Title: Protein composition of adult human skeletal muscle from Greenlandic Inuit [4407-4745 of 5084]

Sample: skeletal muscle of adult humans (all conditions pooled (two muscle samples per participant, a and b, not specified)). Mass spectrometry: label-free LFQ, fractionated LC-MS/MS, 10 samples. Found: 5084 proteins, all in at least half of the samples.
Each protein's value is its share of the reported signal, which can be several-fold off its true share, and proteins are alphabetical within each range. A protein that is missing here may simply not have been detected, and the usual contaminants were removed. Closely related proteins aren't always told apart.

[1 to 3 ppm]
symbol	protein_id
ABCD1	P33897
ABHD5	Q8WTS1
ACAP2	Q15057
ACBD3	Q9H3P7
ACHE	P22303
ACSM5	Q6NUN0
ACTL6A	O96019
ADA	P00813
ADSS2	P30520
AFG2A	Q8NB90
AGFG1	P52594
AGO3	Q9H9G7
AGPAT2	O15120
AGTPBP1	Q9UPW5
ALG2	Q9H553
AMZ2	Q86W34
ANKMY2	Q8IV38
ANKRD28	O15084
ANPEP	P15144
APOL3	O95236
AQR	O60306
ARID1A	O14497
ARK2N	Q96B23
ARL6IP6	Q8N6S5
ARPIN	Q7Z6K5
ARRB1	P49407
ARVCF	O00192
ASB11	Q8WXH4
ASB8	Q9H765
ASL	P04424
ASMTL	O95671
B3GLCT	Q6Y288
BAX	Q07812
BFSP1	Q12934
BRD3	Q15059
BST1	Q10588
C1RL	Q9NZP8
C2orf69	Q8N8R5
C8B	P07358
C8G	P07360
CAPG	P40121
CASK	O14936
CASP1	P29466
CCDC93	Q567U6
CD209	Q9NNX6
CD2AP	Q9Y5K6
CD74	P04233
CDC123	O75794
CDC23	Q9UJX2
CDK4	P11802
CDNF	Q49AH0
CFAP20	Q9Y6A4
CFHR1	Q03591
CHAC2	Q8WUX2
CHL1	O00533
CIAO1	O76071
CLEC3B	P05452
CLTA	P09496
CNOT9	Q92600
COG5	Q9UP83
CORO2B	Q9UQ03
COX14	Q96I36
CPN2	P22792
CPNE2	Q96FN4
CPQ	Q9Y646
CPSF2	Q9P2I0
CPSF3	Q9UKF6
CRPPA	A4D126
CRYM	Q14894
CRYZL1	O95825
CSNK1E	P49674
CSTF1	Q05048
CYGB	Q8WWM9
DCTN6	O00399
DCUN1D1	Q96GG9
DDRGK1	Q96HY6
DDX18	Q9NVP1
DDX28	Q9NUL7
DDX47	Q9H0S4
DECR2	Q9NUI1
DEGS1	O15121
DHPS	P49366
DNHD1	Q96M86
DNM1	Q05193
DOCK4	Q8N1I0
DOK7	Q18PE1
DPH2	Q9BQC3
DPP7	Q9UHL4
DROSHA	Q9NRR4
DYNLRB1/DYNLRB2	Q9NP97
DYNLT1	P63172
DYRK1B	Q9Y463
EMILIN2	Q9BXX0
ENOSF1	Q7L5Y1
ERLIN1	O75477
EXOC6B	Q9Y2D4
EXOSC4	Q9NPD3
F11	P03951
F12	P00748
F9	P00740
FAAH	O00519
FASTKD2	Q9NYY8
FBXO32	Q969P5
FBXO42	Q6P3S6
FBXO6	Q9NRD1
FHIP1A	Q05DH4
FHIT	P49789
FIBP	O43427
FMR1	Q06787
FNDC3A	Q9Y2H6
FOXK1	P85037
FOXRED1	Q96CU9
FTO	Q9C0B1
FUBP3	Q96I24
GALE	Q14376
GIT1	Q9Y2X7
GIT2	Q14161
GLB1	P16278
GMPS	P49915
GNA12	Q03113
GNS	P15586
GPC4	O75487
GPN1	Q9HCN4
GPRIN3	Q6ZVF9
GTF3C4	Q9UKN8
GTPBP10	A4D1E9
GUSB	P08236
HAAO	P46952
HDHD3	Q9BSH5
HM13	Q8TCT9
IFIT1	P09914
IGFBP5	P24593
IGHG4	P01861
IGHV1-69D/IGHV1-69	A0A0B4J2H0
IGHV5-51/IGHV5-10-1	A0A0C4DH38
IGLV3-10	A0A075B6K4
IGLV3-19	P01714
INPP1	P49441
INSR	P06213
IRAG1	Q9Y6F6
ISCU	Q9H1K1
ITGA11	Q9UKX5
ITGB3	P05106
JAK1	P23458
KCNA7	Q96RP8
KCNMA1	Q12791
KIF5A	Q12840
KLHL21	Q9UJP4
KRT8	P05787
LRRIQ1	Q96JM4
MAP2K7	O14733
MBD2	Q9UBB5
MBOAT7	Q96N66
MBP	P02686
MCAT	Q8IVS2
MCL1	Q07820
METTL5	Q9NRN9
Mgu	P10746
MPP7	Q5T2T1
MRC1	P22897
MRPL11	Q9Y3B7
MRPL18	Q9H0U6
MRPL47	Q9HD33
MRPL53	Q96EL3
MRPL58	Q14197
MRPS14	O60783
MSRA	Q9UJ68
MTERF3	Q96E29
MTMR3	Q13615
MTPAP	Q9NVV4
MYDGF	Q969H8
MYEF2	Q9P2K5
MYO6	Q9UM54
NAALAD2	Q9Y3Q0
NCBP1	Q09161
NDRG3	Q9UGV2
NEDD1	Q8NHV4
NEMF	O60524
NFKB1	P19838
NHERF1	O14745
NIBAN2	Q96TA1
NISCH	Q9Y2I1
NR3C1	P04150
NSUN5	Q96P11
NUDCD1	Q96RS6
NUDCD2	Q8WVJ2
NUDT5	Q9UKK9
NUFIP2	Q7Z417
NUP188	Q5SRE5
NUP210	Q8TEM1
NUP37	Q8NFH4
NUP43	Q8NFH3
NUP62	P37198
O00370	O00370
OGFR	Q9NZT2
OSBPL8	Q9BZF1
PAM	P19021
PAPOLA	P51003
PARD3	Q8TEW0
PARS2	Q7L3T8
PAXX	Q9BUH6
PCOLCE	Q15113
PDCD10	Q9BUL8
PDCD4	Q53EL6
PDS5B	Q9NTI5
PDXDC1/PDXDC2P	Q6P996
PEX11B	O96011
PFKP	Q01813
PHF5A	Q7RTV0
PIK3R4	Q99570
PIP5K1C	O60331
PKHD1L1	Q86WI1
PLA2G4B/JMJD7	P0C869
PLCD3	Q8N3E9
PLEK	P08567
PLEKHM2	Q8IWE5
PLOD1	Q02809
PLPP3	O14495
PNPLA2	Q96AD5
PODXL	O00592
POFUT1	Q9H488
POLG	P54098
POLR2G	P62487
PPP1CC	P36873
PPP1R3D	O95685
PRKCA	P17252
PRODH	O43272
PSMB9	P28065
PSMG2	Q969U7
PTBP2	Q9UKA9
PTGFRN	Q9P2B2
PTPRA	P18433
PTPRM	P28827
PTPRS	Q13332
PUS1	Q9Y606
PXMP2	Q9NR77
PYROXD2	Q8N2H3
QTRT1	Q9BXR0
RAB27B	O00194
RAB4A	P20338
RAB5C	P51148
RAB8A	P61006
RABEP1	Q15276
RABGGTB	P53611
RAD21	O60216
RAP2A	P10114
REEP1	Q9H902
RFTN2	Q52LD8
RGN	Q15493
RIOK3	O14730
RNF214	Q8ND24
RPS4Y1	P22090
RTF1	Q92541
RTRAF	Q9Y224
SCAMP3	O14828
SCLY	Q96I15
SCN1B	Q07699
SCYL1	Q96KG9
SCYL2	Q6P3W7
SEC11C	Q9BY50
SEC24B	O95487
SELENOS	Q9BQE4
SHTN1	A0MZ66
SIDT2	Q8NBJ9
SLC12A2	P55011
SLC20A2	Q08357
SLC25A15	Q9Y619
SLC25A23	Q9BV35
SLC25A26	Q70HW3
SLC44A1	Q8WWI5
SLC66A2	Q8N2U9
SLC9A2	Q9UBY0
SMAP2	Q8WU79
SMCO1	Q147U7
SMU1	Q2TAY7
SNRNP40	Q96DI7
SNRPA	P09012
SNRPA1	P09661
SOS2	Q07890
SPARC	P09486
SPG11	Q96JI7
SRPX	P78539
SRSF5	Q13243
STRN	O43815
STX17	P56962
STXBP1	P61764
STXBP5	Q5T5C0
SULT1A3/SULT1A4	P0DMM9
SUPT5H	O00267
TAOK3	Q9H2K8
TECRL	Q5HYJ1
THOC2	Q8NI27
THTPA	Q9BU02
TIA1	P31483
TIGAR	Q9NQ88
TIMM13	Q9Y5L4
TMED2	Q15363
TMEM223	A0PJW6
TNPO3	Q9Y5L0
TNS3	Q68CZ2
TOMM34	Q15785
TPMT	P51580
TRAF6	Q9Y4K3
TRAPPC5	Q8IUR0
TRMT2B	Q96GJ1
TRMU	O75648
TRNT1	Q96Q11
TSPAN14	Q8NG11
TSPYL1	Q9H0U9
TTC19	Q6DKK2
TTC38	Q5R3I4
TUBB1	Q9H4B7
TUBB4A	P04350
TUBD1	Q9UJT1
TUBGCP2	Q9BSJ2
TYMP	P19971
UBE2Q1/UBE2Q2	Q7Z7E8
UBE2Z	Q9H832
UCKL1	Q9NWZ5
UHRF2	Q96PU4
UPF2	Q9HAU5
UPF3B	Q9BZI7
USP2	O75604
USP8	P40818
VPS33A	Q96AX1
VPS45	Q9NRW7
VPS50	Q96JG6
WDR26	Q9H7D7
WDR47	O94967
WDR7	Q9Y4E6
XPOT	O43592
YIF1B	Q5BJH7
YIPF6	Q96EC8
YTHDC1	Q96MU7
ZBTB45	Q96K62
ZMYND8	Q9ULU4
ZNF430	Q9H8G1
ZNF598	Q86UK7
ZPR1	O75312